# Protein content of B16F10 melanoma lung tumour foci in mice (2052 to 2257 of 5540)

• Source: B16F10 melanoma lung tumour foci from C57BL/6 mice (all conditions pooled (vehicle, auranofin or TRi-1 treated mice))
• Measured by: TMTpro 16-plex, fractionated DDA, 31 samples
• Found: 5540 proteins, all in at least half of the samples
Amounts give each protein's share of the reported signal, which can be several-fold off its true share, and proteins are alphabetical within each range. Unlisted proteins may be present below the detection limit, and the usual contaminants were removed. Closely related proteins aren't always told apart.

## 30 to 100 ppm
• A1bg (Alpha-1B-glycoprotein)
• Abhd14b (Putative protein-lysine deacylase ABHD14B)
• Abracl (Costars family protein ABRACL)
• Acad9 (Complex I assembly factor ACAD9, mitochondrial)
• Aebp1 (Adipocyte enhancer-binding protein 1)
• Agk (Acylglycerol kinase, mitochondrial)
• Agps (Alkyldihydroxyacetonephosphate synthase, peroxisomal)
• Ahsa2 (Activator of 90 kDa heat shock protein ATPase homolog 2)
• Aifm2 (Ferroptosis suppressor protein 1)
• Aip (AH receptor-interacting protein)
• Aldh16a1 (Aldehyde dehydrogenase family 16 member A1)
• Aldh3b1 (Aldehyde dehydrogenase family 3 member B1)
• Ankrd44 (Serine/threonine-protein phosphatase 6 regulatory ankyrin repeat subunit B)
• Ap3m1 (AP-3 complex subunit mu-1)
• Arf5 (ADP-ribosylation factor 5)
• Arl6ip5 (PRA1 family protein 3)
• Arsb (Arylsulfatase B)
• Atad1 (Outer mitochondrial transmembrane helix translocase)
• Bax (Apoptosis regulator BAX)
• Bdh1 (D-beta-hydroxybutyrate dehydrogenase, mitochondrial)
• Bphl (Serine hydrolase BPHL)
• Bpnt2 (Golgi-resident adenosine 3',5'-bisphosphate 3'-phosphatase)
• Camk2g (Calcium/calmodulin-dependent protein kinase type II subunit gamma)
• Cand2 (Cullin-associated NEDD8-dissociated protein 2)
• Casp3 (Caspase-3)
• Cbr3 (Carbonyl reductase [NADPH] 3)
• Cbx4 (E3 SUMO-protein ligase CBX4)
• Ccdc22 (Coiled-coil domain-containing protein 22)
• Cd151 (CD151 antigen)
• Cd2ap (CD2-associated protein)
• Cd47 (Leukocyte surface antigen CD47)
• Cdc42ep1 (Cdc42 effector protein 1)
• Cers2 (Ceramide synthase 2)
• Cherp (Calcium homeostasis endoplasmic reticulum protein)
• Clasp2 (CLIP-associating protein 2)
• Clip1 (CAP-Gly domain-containing linker protein 1)
• Cpq (Carboxypeptidase Q)
• Cr1l (Complement component receptor 1-like protein)
• Csad (Cysteine sulfinic acid decarboxylase)
• Dctn3 (Dynactin subunit 3)
• Ddx18 (ATP-dependent RNA helicase DDX18)
• Ddx42 (ATP-dependent RNA helicase DDX42)
• Decr2 (Peroxisomal 2,4-dienoyl-CoA reductase [(3E)-enoyl-CoA-producing])
• Dhrs7 (Dehydrogenase/reductase SDR family member 7)
• Dhrs7b (Dehydrogenase/reductase SDR family member 7B)
• Dhx58 (ATP-dependent RNA helicase DHX58)
• Diaph2 (Protein diaphanous homolog 2)
• Dmd (Dystrophin)
• Dnajc10 (DnaJ homolog subfamily C member 10)
• Dnajc2 (DnaJ homolog subfamily C member 2)
• Dpp7 (Dipeptidyl peptidase 2)
• Efl1 (Elongation factor-like GTPase 1)
• Eif3j1/Eif3j2 (Eukaryotic translation initiation factor 3 subunit J-A)
• Elp1 (Elongator complex protein 1)
• Emd (Emerin)
• Eml1 (Echinoderm microtubule-associated protein-like 1)
• Eml4 (Echinoderm microtubule-associated protein-like 4)
• Epb41l5 (Band 4.1-like protein 5)
• Eps15 (Epidermal growth factor receptor substrate 15)
• Erbin (Erbin)
• Exoc8 (Exocyst complex component 8)
• Fam136a (Protein FAM136A)
• Fmnl3 (Formin-like protein 3)
• Fnbp1l (Formin-binding protein 1-like)
• Fuom (Fucose mutarotase)
• Gak (Cyclin-G-associated kinase)
• Gapvd1 (GTPase-activating protein and VPS9 domain-containing protein 1)
• Gk (Glycerol kinase)
• Gmfb (Glia maturation factor beta)
• Gmfg (Glia maturation factor gamma)
• Gmppb (Mannose-1-phosphate guanylyltransferase catalytic subunit beta)
• Gnai3 (Guanine nucleotide-binding protein G(i) subunit alpha-3)
• Gnao1 (Guanine nucleotide-binding protein G(o) subunit alpha)
• Gnl1 (Guanine nucleotide-binding protein-like 1)
• Gpm6a (Neuronal membrane glycoprotein M6-a)
• Gstz1 (Maleylacetoacetate isomerase)
• Guk1 (Guanylate kinase)
• Gys1 (Glycogen [starch] synthase, muscle)
• Hip1r (Huntingtin-interacting protein 1-related protein)
• Ighg2b (Immunoglobulin heavy constant gamma 2B)
• Igsf8 (Immunoglobulin superfamily member 8)
• Ilkap (Integrin-linked kinase-associated serine/threonine phosphatase 2C)
• Itgam (Integrin alpha-M)
• Jak1 (Tyrosine-protein kinase JAK1)
• Jpt2 (Jupiter microtubule associated homolog 2)
• Kcnab2 (Voltage-gated potassium channel subunit beta-2)
• Klc1 (Kinesin light chain 1)
• Kyat3 (Kynurenine--oxoglutarate transaminase 3)
• Lpcat2 (Lysophosphatidylcholine acyltransferase 2)
• Lrba (Lipopolysaccharide-responsive and beige-like anchor protein)
• Luc7l3 (Luc7-like protein 3)
• Lypla1 (Acyl-protein thioesterase 1)
• Lyrm4 (LYR motif-containing protein 4)
• Map2k3 (Dual specificity mitogen-activated protein kinase kinase 3)
• Map2k4 (Dual specificity mitogen-activated protein kinase kinase 4)
• Mapre2 (Microtubule-associated protein RP/EB family member 2)
• Mat2b (Methionine adenosyltransferase 2 subunit beta)
• Mavs (Mitochondrial antiviral-signaling protein)
• Mccc1 (Methylcrotonoyl-CoA carboxylase subunit alpha, mitochondrial)
• Mms19 (MMS19 nucleotide excision repair protein homolog)
• Mmut (Methylmalonyl-CoA mutase, mitochondrial)
• Mon2 (Protein MON2 homolog)
• Mov10 (Putative helicase MOV-10)
• Mrps7 (Small ribosomal subunit protein uS7m)
• Mthfd2 (Bifunctional methylenetetrahydrofolate dehydrogenase/cyclohydrolase, mitochondrial)
• Myo1g (Unconventional myosin-Ig)
• Naa50 (N-alpha-acetyltransferase 50)
• Ncam1 (Neural cell adhesion molecule 1)
• Ncapd2 (Condensin complex subunit 1)
• Ncbp1 (Nuclear cap-binding protein subunit 1)
• Ndufa10 (NADH dehydrogenase [ubiquinone] 1 alpha subcomplex subunit 10, mitochondrial)
• Ndufb9 (NADH dehydrogenase [ubiquinone] 1 beta subcomplex subunit 9)
• Ndufs6 (NADH dehydrogenase [ubiquinone] iron-sulfur protein 6, mitochondrial)
• Nek7 (Serine/threonine-protein kinase Nek7)
• Nit2 (Omega-amidase NIT2)
• Nop2 (28S rRNA (cytosine-C(5))-methyltransferase)
• Nrcam (Neuronal cell adhesion molecule)
• Nt5c (5'(3')-deoxyribonucleotidase, cytosolic type)
• Nt5c2 (Cytosolic purine 5'-nucleotidase)
• Nucks1 (Nuclear ubiquitous casein and cyclin-dependent kinase substrate 1)
• P2rx4 (P2X purinoceptor 4)
• Pafah1b2 (Platelet-activating factor acetylhydrolase IB subunit alpha2)
• Pafah1b3 (Platelet-activating factor acetylhydrolase IB subunit alpha1)
• Pcyt1a (Choline-phosphate cytidylyltransferase A)
• Pde5a (cGMP-specific 3',5'-cyclic phosphodiesterase)
• Pi4ka (Phosphatidylinositol 4-kinase alpha)
• Plbd1 (Phospholipase B-like 1)
• Pold1 (DNA polymerase delta catalytic subunit)
• Poldip3 (Polymerase delta-interacting protein 3)
• Ppih (Peptidyl-prolyl cis-trans isomerase H)
• Ppp1cc (Serine/threonine-protein phosphatase PP1-gamma catalytic subunit)
• Ppp1r18 (Phostensin)
• Ppp2r5a (Serine/threonine-protein phosphatase 2A 56 kDa regulatory subunit alpha isoform)
• Ppp6r1 (Serine/threonine-protein phosphatase 6 regulatory subunit 1)
• Prkca (Protein kinase C alpha type)
• Prpf4 (U4/U6 small nuclear ribonucleoprotein Prp4)
• Psip1 (PC4 and SFRS1-interacting protein)
• Psme3 (Proteasome activator complex subunit 3)
• Ptgr3 (Prostaglandin reductase-3)
• Pycr3 (Pyrroline-5-carboxylate reductase 3)
• Pygm (Glycogen phosphorylase, muscle form)
• Qki (KH domain-containing RNA-binding protein QKI)
• Rab5a (Ras-related protein Rab-5A)
• Rab5b (Ras-related protein Rab-5B)
• Rabep1 (Rab GTPase-binding effector protein 1)
• Rabep2 (Rab GTPase-binding effector protein 2)
• Rabggta (Geranylgeranyl transferase type-2 subunit alpha)
• Ranbp3 (Ran-binding protein 3)
• Rap2c (Ras-related protein Rap-2c)
• Rbm10 (RNA-binding protein 10)
• Rfc2 (Replication factor C subunit 2)
• Rpa1 (Replication protein A 70 kDa DNA-binding subunit)
• Rpap1 (RNA polymerase II-associated protein 1)
• Rpap3 (RNA polymerase II-associated protein 3)
• Rplp1 (Large ribosomal subunit protein P1)
• Rrp12 (RRP12-like protein)
• Sar1a (Small COPII coat GTPase SAR1A)
• Sardh (Sarcosine dehydrogenase, mitochondrial)
• Scrib (Protein scribble homolog)
• Sf3a3 (Splicing factor 3A subunit 3)
• Sfxn1 (Sideroflexin-1)
• Sh3kbp1 (SH3 domain-containing kinase-binding protein 1)
• Sirpa (Tyrosine-protein phosphatase non-receptor type substrate 1)
• Slc12a9 (Solute carrier family 12 member 9)
• Slc34a2 (Sodium-dependent phosphate transport protein 2B)
• Slirp (SRA stem-loop-interacting RNA-binding protein, mitochondrial)
• Snap23 (Synaptosomal-associated protein 23)
• Snrpb/Snrpn (Small nuclear ribonucleoprotein-associated protein B)
• Snrpd3 (Small nuclear ribonucleoprotein Sm D3)
• Snrpf (Small nuclear ribonucleoprotein F)
• Son (Protein SON)
• Spart (Spartin)
• Spg21 (Maspardin)
• Sqor (Sulfide:quinone oxidoreductase, mitochondrial)
• Srrm1 (Serine/arginine repetitive matrix protein 1)
• Stau1 (Double-stranded RNA-binding protein Staufen homolog 1)
• Sting1 (Stimulator of interferon genes protein)
• Stoml2 (Stomatin-like protein 2, mitochondrial)
• Strn (Striatin)
• Sun1 (SUN domain-containing protein 1)
• Surf4 (Surfeit locus protein 4)
• Sympk (Symplekin)
• Tacc1 (Transforming acidic coiled-coil-containing protein 1)
• Tcea1 (Transcription elongation factor A protein 1)
• Thyn1 (Thymocyte nuclear protein 1)
• Tia1 (Cytotoxic granule associated RNA binding protein TIA1)
• Tns2 (Tensin-2)
• Tppp (Tubulin polymerization-promoting protein)
• Trappc13 (Trafficking protein particle complex subunit 13)
• Triobp (TRIO and F-actin-binding protein)
• Trip10 (Cdc42-interacting protein 4)
• Ttc39b (Tetratricopeptide repeat protein 39B)
• Tubb6 (Tubulin beta-6 chain)
• Txlna (Alpha-taxilin)
• Ube4a (Ubiquitin conjugation factor E4 A)
• Ufc1 (Ubiquitin-fold modifier-conjugating enzyme 1)
• Usp19 (Ubiquitin carboxyl-terminal hydrolase 19)
• Vamp3 (Vesicle-associated membrane protein 3)
• Vcam1 (Vascular cell adhesion protein 1)
• Vps11 (Vacuolar protein sorting-associated protein 11 homolog)
• Wdr5 (WD repeat-containing protein 5)
• Xpo7 (Exportin-7)
• Xrcc5 (X-ray repair cross-complementing protein 5)
• Xrn1 (5'-3' exoribonuclease 1)
• Xrn2 (5'-3' exoribonuclease 2)
• Ythdf3 (YTH domain-containing family protein 3)